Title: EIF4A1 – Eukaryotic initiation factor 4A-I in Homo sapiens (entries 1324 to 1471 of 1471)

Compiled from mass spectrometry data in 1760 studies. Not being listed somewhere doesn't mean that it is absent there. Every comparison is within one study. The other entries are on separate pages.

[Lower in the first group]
- 120 days of differentiation vs undifferentiated stem cells — human neocortex-derived neuroepithelial stem cell cultures — 3.1-fold (n=2)
- embryoid bodies vs iPSCs — embryoid bodies differentiated from human hi12 iPSCs vs human hi12 induced pluripotent stem cells — 1.3-fold (n=3)
- embryoid body differentiation vs undifferentiated stem cells — embryoid bodies differentiated from human H9 embryonic stem cells vs human H9 embryonic stem cells — 1.5-fold (n=3)
- embryoid body differentiation vs undifferentiated stem cells — embryoid bodies differentiated from human HS980 embryonic stem cells vs human HS980 embryonic stem cells — 1.3-fold (n=3)
- MRPS27 knockout vs wild type — human HEK293 cells — 2.3-fold (n=4)
- MRPS31 knockout vs wild type — human HEK293 cells — 2.2-fold (n=4)
- chronic heat stress 39 °C for 4 days vs 37 °C, wild type — human HEK293T cells — 1.5-fold (n=3)
- chronic heat stress 39 °C for 4 days vs 37 °C, Hsp90β knockout — human HEK293T cells — 1.6-fold (n=3)
- DMAC1 knockout vs wild type — human HEK293T cells — 1.5-fold (n=3)
- 5 µM chlordecone vs DMSO vehicle (24 h) — differentiated human HepaRG cells — 1.6-fold (n=3)
- day 12 of hepatogenic differentiation vs day 0 undifferentiated — human induced pluripotent stem cells undergoing hepatogenic differentiation — 2.8-fold (n=4)
- day 12 of HC3X differentiation vs day 0 undifferentiated — human induced pluripotent stem cells undergoing hepatogenic differentiation — 4.5-fold (n=4)
- day 20 of HC3X differentiation vs day 0 undifferentiated — human induced pluripotent stem cells undergoing hepatogenic differentiation — 4.4-fold (n=4)
- MG132 (from 2 h after infection) vs no MG132, in vaccinia virus infection at 12 h — human HFFF-TERT fibroblasts — 1.3-fold (n=3)
- ionizing radiation-induced senescence vs proliferating cells — human hTERT RPE-1 retinal pigment epithelial cells — 1.6-fold (n=4)
- day 7 vs day 0 of differentiation — human imBMEP-A immortalized bone marrow erythroid progenitor cells — 2.4-fold (n=8)
- induced hepatocytes vs iPSCs, both control — induced hepatocytes differentiated from human iPSCs in culture vs human induced pluripotent stem cells — 2.2-fold (n=5)
- Ngn2-induced neurons (18 days) vs hiPSCs — human hiPSC-derived Ngn2-induced neurons vs human hiPSCs — 1.6-fold (n=2)
- differentiation time point 10 vs time point 1 — human iPSC-derived NGN2-induced glutamatergic neurons — 2.4-fold (n=2)
- day 4 vs day 0 of neuronal differentiation — H9 human embryonic stem cells differentiating into induced neurons by NGN2 induction — 1.7-fold (n=2)
- day 6 vs day 0 of neuronal differentiation — H9 human embryonic stem cells differentiating into induced neurons by NGN2 induction — 1.6-fold (n=2)
- day 8 vs day 0 of neuronal differentiation — H9 human embryonic stem cells differentiating into induced neurons by NGN2 induction — 1.6-fold (n=2)
- day 10 vs day 0 of neuronal differentiation — H9 human embryonic stem cells differentiating into induced neurons by NGN2 induction — 1.9-fold (n=2)
- day 12 vs day 0 of neuronal differentiation — H9 human embryonic stem cells differentiating into induced neurons by NGN2 induction — 1.8-fold (n=2)
- 9 days of differentiation vs undifferentiated iPSCs — human iPSC-derived NGN2-induced glial-free excitatory neurons (igNeurons) differentiated from iPSCs — 2.9-fold (n=3)
- day 15 vs day 9 of differentiation — human iPSC-derived NGN2-induced glial-free excitatory neurons (igNeurons) differentiated from iPSCs — 1.9-fold (n=3)
- day 40 neurons vs undifferentiated iPSCs — human iPSC-derived NGN2-induced glial-free excitatory neurons (igNeurons) differentiated from iPSCs — 3.9-fold (n=3)
- day 60 vs day 5 of maturation, wild type — human iPSC-derived cardiomyocytes — 3.4-fold (n=3)
- day 17 of differentiation vs day 0 — human induced pluripotent stem cells differentiated into keratinocytes in culture — 1.8-fold (n=5)
- day 3 of neuronal differentiation vs undifferentiated iPSCs — human KOLF2.1J iPSCs differentiated into neurons in culture — 1.5-fold (n=5)
- day 7 of neuronal differentiation vs undifferentiated iPSCs — human KOLF2.1J iPSCs differentiated into neurons in culture — 2-fold (n=5)
- day 10 of neuronal differentiation vs undifferentiated iPSCs — human KOLF2.1J iPSCs differentiated into neurons in culture — 2.1-fold (n=5)
- day 14 of neuronal differentiation vs undifferentiated iPSCs — human KOLF2.1J iPSCs differentiated into neurons in culture — 2.6-fold (n=5); this study has 2 more such comparisons
- day 5 vs day 0 of doxycycline-induced NGN3 differentiation — human NGN3-inducible iPSC-derived neurons (NGN3m line) differentiated in culture — 1.5-fold (n=3)
- day 7 of differentiation vs day 0 iPSCs — human Ff-I01 iPSCs differentiated into hepatocyte-like cells in 2D culture — 2.3-fold (n=3)
- day 9 of differentiation vs day 0 iPSCs — human Ff-I01 iPSCs differentiated into hepatocyte-like cells in 2D culture — 2.1-fold (n=3)
- day 11 of differentiation vs day 0 iPSCs — human Ff-I01 iPSCs differentiated into hepatocyte-like cells in 2D culture — 2.4-fold (n=3)
- day 13 of differentiation vs day 0 iPSCs — human Ff-I01 iPSCs differentiated into hepatocyte-like cells in 2D culture — 2.9-fold (n=3); this study has 2 more such comparisons
- apical-out suspension culture vs Matrigel culture, both in differentiation medium for 6 days — human jejunal enteroids derived from adult stem cells — 1.6-fold (n=4)
- PMA vs untreated, in SNORD91A-inactivated cells — human K562 cells with SNORD91A gene inactivated — 1.5-fold (n=4)
- differentiation day 1 (24 h) vs proliferating myoblasts (day -1) — immortalized human KM155C25 skeletal muscle satellite cells — 1.3-fold (n=3)
- differentiation day 2 (48 h) vs proliferating myoblasts (day -1) — immortalized human KM155C25 skeletal muscle satellite cells — 1.4-fold (n=3)
- differentiation day 3 (72 h) vs proliferating myoblasts (day -1) — immortalized human KM155C25 skeletal muscle satellite cells — 1.5-fold (n=3)
- differentiation day 4 (96 h) vs proliferating myoblasts (day -1) — immortalized human KM155C25 skeletal muscle satellite cells — 1.6-fold (n=3)
- day 15 of differentiation vs day 0, wild type — human LUHMES cells differentiated towards neurons in culture — 2.1-fold (n=3)
- STARD7 shRNA knockdown vs control shRNA — human MCF7 breast cancer cells — 1.7-fold (n=3)
- NEDD4 siRNA knockdown vs control siRNA — human MDA-MB-231 breast cancer cells — 1.4-fold (n=3)
- palbociclib (7 days) vs DMSO, in serum-containing medium — human MDA-MB-231 breast cancer cells — 1.7-fold (n=2)
- palbociclib (7 days) vs DMSO, serum-free medium for the last 24 h — human MDA-MB-231 breast cancer cells — 1.4-fold (n=3)
- palbociclib (7 days) vs DMSO — serum-free culture medium of human MDA-MB-231 breast cancer cells — 1.3-fold (n=3)
- 100 nM crenolanib vs DMSO control — extracellular vesicles secreted by human MOLM-14 acute myeloid leukemia cells — 1.5-fold (n=3)
- 10 nM crenolanib plus 50 nM HPI-1 vs DMSO control — extracellular vesicles secreted by human MOLM-14 acute myeloid leukemia cells — 1.5-fold (n=3)
- differentiation time point 10 vs time point 1 — human iPSC-derived patterned motor neurons — 1.9-fold (n=2)
- ALKAL2 with lorlatinib vs ALKAL2 alone, 24 h — human NB1 neuroblastoma cells — 1.3-fold (n=2)
- day 21 neural stem cells vs day 0 iPSCs — 3D neural stem cell spheroids derived from human SBAD2 iPSCs by neural induction vs human SBAD2 induced pluripotent stem cells — 1.8-fold (n=5)
- CREB knockdown vs control — human neuroblastoma cells — 1.6-fold (n=3)
- 5 uM brequinar (24 h) vs DMSO — human PaTu-8902 pancreatic cancer cells — 1.3-fold (n=3)
- 500 nM brequinar (7 days) vs DMSO — human PaTu-8902 pancreatic cancer cells — 1.8-fold (n=3)
- 5 uM brequinar (7 days) vs DMSO — human PaTu-8902 pancreatic cancer cells — 1.6-fold (n=3)
- erythrocytes vs circulating reticulocytes — human erythrocytes isolated from peripheral blood vs human circulating reticulocytes isolated from peripheral blood — 2.6-fold (n=4)
- day 3 vs day 0 of neuronal induction, 2D culture — human ReNcell neural stem cells differentiated into neurons — 1.8-fold (n=2)
- day 8 vs day 0 of neuronal induction, 2D culture — human ReNcell neural stem cells differentiated into neurons — 2-fold (n=2)
- day 18 vs day 0 of neuronal induction, 2D culture — human ReNcell neural stem cells differentiated into neurons — 2-fold (n=2)
- day 3 vs day 0 of neuronal induction, 3D culture — human ReNcell neural stem cells differentiated into neurons — 1.5-fold (n=2); this study has 2 more such comparisons
- differentiated vs undifferentiated, wild type — human SH-SY5Y neuroblastoma cells — 1.9-fold (n=3)
- retinoic acid in 10% FBS for 6 days vs undifferentiated — human SH-SY5Y neuroblastoma cells — 1.9-fold (n=3)
- retinoic acid then retinoic acid plus TPA in 10% FBS for 6 days vs undifferentiated — human SH-SY5Y neuroblastoma cells — 2.1-fold (n=3)
- retinoic acid in 3% FBS for 6 days vs undifferentiated — human SH-SY5Y neuroblastoma cells — 2-fold (n=3)
- retinoic acid then retinoic acid plus TPA in 3% FBS for 6 days vs undifferentiated — human SH-SY5Y neuroblastoma cells — 1.6-fold (n=3)
- differentiation for 10 days vs undifferentiated, wild type — human SH-SY5Y neuroblastoma cells — 1.6-fold (n=3)
- leiomyosarcoma vs undifferentiated pleomorphic sarcoma — formalin-fixed paraffin-embedded soft tissue sarcoma tumours from patients — 1.5-fold (n=10)
- FB23-2 (8 µM, 24 h) vs DMSO — patient-derived SU-DIPGXIII diffuse midline glioma cells — 1.7-fold (n=3)
- oxaliplatin vs untreated, both with OGT knockdown — human SW620 colorectal cancer cells — 1.6-fold (n=3)
- TNF plus cycloheximide (24 h) vs before treatment — culture supernatant of human THP-1 cells — 2.9-fold (n=4)
- PMA-differentiated M0 macrophages vs undifferentiated THP-1 monocytes — PMA-differentiated human THP-1 macrophages vs human THP-1 cells — 1.6-fold (n=3)
- osteoblastic vs osteolytic prostate cancer bone metastasis — decalcified lumbar vertebral cancellous bone from human cadavers — 1.6-fold (n=14)

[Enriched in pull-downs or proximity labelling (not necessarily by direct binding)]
- PLIN1-APEX2 labeling vs negative control without H2O2, both with forskolin — neutravidin pull-downs of biotinylated proteins from human adipocytes differentiated in culture from adipose-derived progenitor cells — 2.7-fold (n=3)
- nanoparticle set A enrichment vs no nanoparticles — human cerebrospinal fluid peptides in the flow-through of mixed-mode anion exchange glycopeptide enrichment — 7-fold (n=2)
- nanoparticle set B enrichment vs no nanoparticles — human cerebrospinal fluid peptides in the flow-through of mixed-mode anion exchange glycopeptide enrichment — 7.3-fold (n=2)
- TCL1A antibody pull-down vs IgG isotype control — immunoprecipitates from human chronic lymphocytic leukemia cells vs immunoprecipitates from human B-cell lysates — 2.2-fold (n=3)
- Nsp1 pull-down vs control pull-down — affinity purifications from human cells expressing SARS-CoV-2 Nsp1 — 12-fold (n=3)
- RP11-433J24.5 microprotein pull-down vs FLAG control — anti-FLAG pull-downs from human cells expressing FLAG-tagged constructs — 2-fold (n=3)
- APEX-KCNK3 pull-down vs YFP or empty-vector control — streptavidin pull-downs of biotinylated proteins from human cells expressing APEX constructs — 3.2-fold (n=3)
- EZH2 pull-down vs IgG control — anti-EZH2 pull-downs from human DIPG007 diffuse midline glioma cells vs anti-IgG control pull-downs from human DIPG007 diffuse midline glioma cells — 4.5-fold (n=3)
- SOX11 antibody pull-down vs IgG control — anti-SOX11 or IgG co-immunoprecipitations from formaldehyde-crosslinked human Granta-519 mantle cell lymphoma cells — quantified only in Granta SOX11 IP (n=3)
- YFP-STAG2 exon 32 included pull-down vs untransfected mock pull-down — GFP-TRAP pull-downs from human HCT116 OsTIR cells — 5-fold (n=3)
- YFP-STAG2 exon 32 deleted pull-down vs untransfected mock pull-down — GFP-TRAP pull-downs from human HCT116 OsTIR cells — 5-fold (n=3)
- PP1alpha pull-down vs GFP alone — Strep-Tactin pull-downs from human HEK293 Flp-In T-REx cells stably expressing Strep-HA tagged bait proteins — 3.2-fold (n=3)
- UV crosslinked vs non-crosslinked — poly(A) RNA-bound proteins from mitochondria isolated from 4-thiouridine-labelled human HEK293e cells — 4.4-fold (n=6)
- 10 µM P4:30 probe vs DMSO without probe — streptavidin pull-downs of probe-labeled proteins from HEK293 cell lysate — 2.7-fold (n=4, technical repeats)
- GFP-Scribble pull-down vs GFP alone — anti-GFP pull-downs from human HEK293 cells transfected with GFP or GFP-Scribble — 2.1-fold (n=3)
- anti-FLAG pull-down of 3xFLAG-RIPK2 vs IgG control pull-down — immunoprecipitates from RIPK2-knockout human HEK293T cells transfected with RIPK2 constructs — 3.9-fold (n=4)
- anti-FLAG pull-down of cytoplasmic (NES) 3xFLAG-RIPK2 vs IgG control pull-down — immunoprecipitates from RIPK2-knockout human HEK293T cells transfected with RIPK2 constructs — 4.6-fold (n=4)
- Ap3A photoaffinity probe with UV vs beads only — streptavidin pull-downs from human HEK293T cell lysate — 4.1-fold (n=3)
- StrepII-GIGYF2 pull-down vs mock transfection beads — StrepII pull-downs from human HEK293T cells — 3.3-fold (n=3)
- StrepII-GIGYF2 pull-down with RNase A vs mock transfection beads — StrepII pull-downs from human HEK293T cells — 4.5-fold (n=3)
- StrepII-GIGYF2 pull-down from spliceostatin A-treated cells vs mock transfection beads — StrepII pull-downs from human HEK293T cells — 2.5-fold (n=3)
- SFB-FAM134B pull-down vs SFB-empty pull-down, both with non-targeting siRNA — pull-downs of SFB-tagged proteins from human HEK293T cells — 2-fold (n=3)
- FLAG-SpCas9 EAAE mutant pull-down vs FLAG empty vector — anti-FLAG pull-downs from human HEK293T cells — 4-fold (n=2)
- AIFM1-HA pull-down vs mock — anti-HA pull-downs from human HEK293T AIFM1 knockout cells — 2.7-fold (n=4)
- HA-PRRC2B long pull-down vs HA-mCherry control — anti-HA pull-downs from human HEK293T cells transiently expressing HA-tagged proteins — 4-fold (n=4)
- Flag-p62 pull-down vs empty vector pull-down — anti-Flag pull-downs from human HEK293T cells — 7-fold (n=3)
- TOMM22-FLAG pull-down vs empty vector pull-down — anti-FLAG pull-downs from mitochondria of human HEK293T cells — 2.5-fold (n=4)
- IFNAR1-TurboID vs Lyn11-GFP-TurboID, no IFN-α2 — streptavidin pull-downs of biotinylated proteins from human MRC-5/hTERT lung fibroblasts expressing TurboID fusions — 2.4-fold (n=2)
- anti-BCOR pull-down vs rabbit IgG, DMSO-treated cells — RIME pull-downs from human OCI-Ly7 lymphoma cells — 4.1-fold (n=4)
- UV crosslinked vs non-crosslinked — RNA-binding protein eRIC pull-downs from cultured patient-derived human osteosarcoma cells — 2.3-fold (n=8)
- endocytosed biotinylated capture vs control capture, hypoxia — streptavidin pull-downs from patient-derived glioblastoma culture U3047MG — 3.4-fold (n=3)
- mouse anti-ITM2B pull-down vs mouse IgG control — anti-ITM2B immunoprecipitates from post-mortem human retina — 4.4-fold (n=3, technical repeats)
- anti-phospho-STAT3 (Y705) pull-down vs IgG control pull-down, scrambled siRNA — pull-downs from human primary CD4+ T cells differentiated in culture into Th17 cells — quantified only in Scrambled pSTAT3 (n=4)
- 5' cap0 dsRNA vs 5' hydroxyl dsRNA — nucleic acid affinity pull-downs from lysates of human THP-1 cells — 82-fold (n=4)
- G3BP1-APEX vs NES-APEX pull-down, both with DMSO and arsenate stress — streptavidin pull-downs of APEX-biotinylated proteins from tetracycline-induced human U2OS cells under sodium arsenate stress — 2-fold (n=3)
- G3BP1-APEX vs NES-APEX pull-down, both with QUMA-1 and arsenate stress — streptavidin pull-downs of APEX-biotinylated proteins from tetracycline-induced human U2OS cells under sodium arsenate stress — 4.5-fold (n=4)

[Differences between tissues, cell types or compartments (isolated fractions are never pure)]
- embryonal carcinoma cells vs foreskin fibroblasts — Homo sapiens — 1.8-fold higher (n=3)
- EV-rich SEC fraction vs bulk protein SEC fraction — Homo sapiens ascites — 5.3-fold higher (n=12)
- P1 subpopulation vs unfractionated bulk sEVs — Homo sapiens cardiac progenitor cells extracellular vesicles — 1.7-fold lower (n=4)
- nucleus vs cytosol, resting cells — Homo sapiens CD4+ T cells — 4.3-fold lower (n=3)
- membrane/organelle fraction vs cytosol, resting cells — Homo sapiens CD4+ T cells — 3.6-fold lower (n=3)
- cultured fibroblasts vs cultured keratinocytes — Homo sapiens — 2-fold higher (n=5)
- exomeres vs extracellular vesicle pellet, 2D culture — conditioned medium of human DiFi colorectal cancer cells — 2.1-fold lower (n=3)
- supermeres vs extracellular vesicle pellet, 2D culture — conditioned medium of human DiFi colorectal cancer cells — 3.3-fold lower (n=3)
- supermeres vs extracellular vesicle pellet, 3D culture — conditioned medium of human DiFi colorectal cancer cells — 6.7-fold lower (n=3)
- fibroblasts vs embryonic stem cells — Homo sapiens — 1.5-fold lower (n=3)
- nuclear vs cytoplasmic fraction, mock-infected — Homo sapiens foreskin fibroblasts — 4.8-fold lower (n=3)
- HBMEC/ciB vs hCMEC/D3 plasma membrane — Homo sapiens plasma membrane — 1.7-fold higher (n=3)
- nuclear fraction vs cytoplasmic fraction — Homo sapiens HEK293F cells — 6.9-fold lower (n=4)
- microsomes vs cell lysate — human HEK293T cells expressing cleavable epitope-tagged REEP5 — 1.6-fold lower (n=3)
- HT-29 cells vs iPSCs — Homo sapiens — 1.6-fold lower (n=3)
- Huh-7 Lunet hepatoma cells vs HEK293 cells — Homo sapiens — 1.5-fold lower (n=4)
- liver sinusoidal endothelial cells vs hepatocytes — Homo sapiens — 2.2-fold higher (n=3)
- low-density vs normal-density neutrophils, both from G-CSF-treated donors — Homo sapiens — 2-fold higher (n=6)
- MCF-7 vs HEK293 cells — Homo sapiens — 1.8-fold lower (n=3)
- MoVes vs small EVs — extracellular vesicles from human MDA-MB-231 breast cancer cells — 2.2-fold lower (n=3)
- nucleus vs whole cell input — human neural stem cells — 2.5-fold lower (n=4)
- nucleus vs cytosol — human neural stem cells — 2.6-fold lower (n=4)
- islets vs exocrine tissue, non-pregnant — Homo sapiens — 1.6-fold lower (n=6)
- PC3 vs 22RV1 cells, both vehicle controls in full medium — Homo sapiens — 2.6-fold higher (n=2)
- small extracellular vesicles vs cell lysate — human SW480 colorectal cancer cells — 2.9-fold lower (n=3)
- large extracellular vesicles vs cell lysate — human SW480 colorectal cancer cells — 2.8-fold lower (n=3)
- small membrane-bound remnants vs cell lysate — human SW480 colorectal cancer cells — 2-fold lower (n=3)
- small extracellular vesicles vs cell lysate — human SW620 colorectal cancer cells — 3.8-fold lower (n=3)
- large extracellular vesicles vs cell lysate — human SW620 colorectal cancer cells — 2.5-fold lower (n=3)
- small membrane-bound remnants vs cell lysate — human SW620 colorectal cancer cells — 1.6-fold lower (n=3)
- extruded nanovesicles vs whole cell lysate — Homo sapiens trophectoderm stem cells — 11-fold lower (n=5)

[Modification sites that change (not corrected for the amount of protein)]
- K309 ubiquitination (GlyGly-Lys) (P60842): SARS-CoV-2 infection (24 h) vs mock — human A549-ACE2 cells — 1.7-fold higher (n=4)
- K369 ubiquitination (GlyGly-Lys) (P60842): SARS-CoV-2 infection (24 h) vs mock — human A549-ACE2 cells — 1.6-fold higher (n=4)
- S78 phosphorylation (P60842): CRP-XL (10 µg/ml, 5 min) vs resting — washed blood platelets from healthy adult volunteers — 1.3-fold lower (n=5)
- T158 phosphorylation (P60842): LB-100 (4 µM, 12 h) vs untreated — human SW-480 colorectal adenocarcinoma cells — 1.6-fold higher (n=4)
- Y197 tyrosine phosphorylation (P60842): CSK inhibitor (15 min) vs DMSO — human TMD8 B-cell lymphoma cells — 2-fold lower (n=3)